**Large ribosomal subunit protein bL21m (RPL21M) in Arabidopsis thaliana**

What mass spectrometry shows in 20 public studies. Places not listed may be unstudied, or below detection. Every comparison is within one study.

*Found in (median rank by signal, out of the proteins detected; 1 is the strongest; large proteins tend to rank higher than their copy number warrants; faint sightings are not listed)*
  mature pollen — no. 1200 of 3700 (1 study)
  cell suspension culture — no. 1700 of 4800 (1 study)
  embryo — no. 1200 of 1900 (1 study)
  root — no. 2500 of 6200 (2 studies, 1300 to 3600)
  whole plant — no. 3000 of 8500 (2 studies, 2700 to 3200)
  cultured cells — no. 2000 of 3500 (3 studies, 1600 to 3300)
  leaf — no. 2700 of 4300 (1 study)
  seedling — no. 3500 of 6100 (3 studies, 2000 to 3900)

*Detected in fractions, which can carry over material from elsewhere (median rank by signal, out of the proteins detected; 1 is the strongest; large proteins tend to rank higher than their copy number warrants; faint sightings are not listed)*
  seed, monosomes — no. 930 of 6300 (1 study)
  seed, polysomes — no. 1300 of 5300 (1 study)
  cell suspension culture, soluble fraction — no. 1800 of 6000 (1 study)

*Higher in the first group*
  ciaf1-1 mutant vs wild type Col-0 [leaves of mature rosette of Arabidopsis thaliana]: 1.5-fold (n=2)
  72 h white light vs 0 h (etiolated) [whole seedlings of Arabidopsis thaliana Col-0 grown 3 days in the dark]: 6.2-fold (n=3)
  carbon starvation vs control with carbon [Arabidopsis thaliana Col-0 plants]: 1.7-fold (n=4)

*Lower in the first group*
  10 mM KNO3 vs 1 mM KNO3, in Col-0 wild type [roots of 11-day-old Arabidopsis thaliana seedlings]: 62-fold (n=4)
  Cvi-0 vs Col-0, imbibed seeds, monosomal fraction [seeds of Arabidopsis thaliana accession Cvi-0 vs seeds of Arabidopsis thaliana accession Col-0]: 5.6-fold (n=3)
  Cvi-0 vs Col-0, imbibed seeds, polysomal fraction [seeds of Arabidopsis thaliana accession Cvi-0 vs seeds of Arabidopsis thaliana accession Col-0]: 2.5-fold (n=3)

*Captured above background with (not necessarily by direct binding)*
  mtIF3-HA pull-down vs wild-type control pull-down [anti-HA pull-downs from mitochondria purified from Arabidopsis thaliana]: 3.2-fold (n=2)
  mRACE pull-down of MTF-labelled mitochondria vs wild-type negative control, seedlings [mRACE affinity purifications from seedlings of Arabidopsis thaliana]: 3.8-fold (n=4)